## CRM2 Homeostatic regulator of DAG in Saccharomyces cerevisiae [Q12275]

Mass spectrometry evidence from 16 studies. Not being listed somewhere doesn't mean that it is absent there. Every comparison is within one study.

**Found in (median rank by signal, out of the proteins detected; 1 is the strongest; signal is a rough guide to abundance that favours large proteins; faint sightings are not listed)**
- cultured cells  no. 2400 of 3800 (10 studies, middle half 1900 to 2600)

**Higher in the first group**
- oleate vs glucose as carbon source [whole cells of Saccharomyces cerevisiae strain BY4741]: 1.5x (n=4)

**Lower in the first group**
- 37 °C vs 23 °C in wild type [mitochondria isolated from Saccharomyces cerevisiae YPH499 cells]: 1.8x (n=4)

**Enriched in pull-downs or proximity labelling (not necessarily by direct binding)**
- HA-PUB1 WT pull-down vs background control pull-down [anti-HA pull-downs from Saccharomyces cerevisiae cell lysates]: 11x (n=5)

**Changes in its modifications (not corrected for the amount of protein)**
- S751 phosphorylation (Q12275): rapamycin for 1 h vs untreated, in npr1 deletion cells [Saccharomyces cerevisiae cells grown in synthetic dextrose complete medium]: 1.7x higher (n=3)
- S751 phosphorylation (Q12275): heat shock vs exponential growth, both untreated [Saccharomyces cerevisiae cells grown in SD medium]: 3.1x higher (n=3)
- S751 phosphorylation (Q12275): starvation vs exponential growth [Saccharomyces cerevisiae BY4741 cells]: 2.1x lower (n=2)
- S77 phosphorylation (Q12275): rapamycin for 1 h vs untreated, in npr1 deletion cells [Saccharomyces cerevisiae cells grown in synthetic dextrose complete medium]: 1.8x lower (n=3)
- T105 phosphorylation (Q12275): rim15 deletion vs wild type, both treated with rapamycin for 1 h [Saccharomyces cerevisiae cells grown in synthetic dextrose complete medium]: 2.4x lower (n=3)
- T105 phosphorylation (Q12275): nitrogen starvation vs exponential growth, wild type [Saccharomyces cerevisiae wild-type cells grown in synthetic dextrose complete medium]: 1.8x lower (n=6)
- T96 phosphorylation (Q12275): rapamycin for 1 h vs untreated, in npr1 deletion cells [Saccharomyces cerevisiae cells grown in synthetic dextrose complete medium]: 1.8x higher (n=3)
- T96 phosphorylation (Q12275): nitrogen starvation vs exponential growth, wild type [Saccharomyces cerevisiae wild-type cells grown in synthetic dextrose complete medium]: 1.6x higher (n=6)